## Arabidopsis thaliana Cytochrome b561 and DOMON domain-containing protein At4g12980 (At4g12980)

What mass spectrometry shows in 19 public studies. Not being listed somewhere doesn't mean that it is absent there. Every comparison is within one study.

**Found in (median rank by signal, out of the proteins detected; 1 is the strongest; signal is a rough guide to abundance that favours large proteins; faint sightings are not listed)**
• shoot | rank 1700 of 4400 (3 studies, 1500 to 2500)
• leaf | rank 1800 of 3200 (3 studies, 1600 to 2800)
• whole plant | rank 2500 of 4600 (3 studies, 2400 to 4900)
• seedling | rank 3000 of 5800 (5 studies, 1900 to 3400)
• leaf epidermis (Arabidopsis thaliana with Fusarium graminearum) | rank 2400 of 3600 (1 study)

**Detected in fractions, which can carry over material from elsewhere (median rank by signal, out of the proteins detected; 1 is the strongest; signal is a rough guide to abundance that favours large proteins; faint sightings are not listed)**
• cultured cells, clathrin-coated vesicles | rank 640 of 3400 (1 study)

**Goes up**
• 24 h white light vs 0 h (etiolated) — whole seedlings of Arabidopsis thaliana Col-0 grown 3 days in the dark — 2.1× (n=3)
• 72 h white light vs 0 h (etiolated) — whole seedlings of Arabidopsis thaliana Col-0 grown 3 days in the dark — 3.5× (n=3)
• 96 h white light vs 0 h (etiolated) — whole seedlings of Arabidopsis thaliana Col-0 grown 3 days in the dark — 4.2× (n=3)

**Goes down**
• ciaf1-1 mutant vs wild type Col-0 — leaves of mature rosette of Arabidopsis thaliana — 1.4× (n=2)
• pNHP1 line vs wild type — leaves of 28-day-old Arabidopsis thaliana plants — 5.5× (n=3)
• pNHP2 line vs wild type — leaves of 28-day-old Arabidopsis thaliana plants — 5.3× (n=3)
• imbibed (48 h) vs after-ripened seeds, monosomal fraction — seeds of Arabidopsis thaliana accession Cvi-0 — 2.3× (n=3)
• 150 mM NaCl for 2 days vs untreated, in Col-0 — seedlings of Arabidopsis thaliana Col-0 — 2.6× (n=3)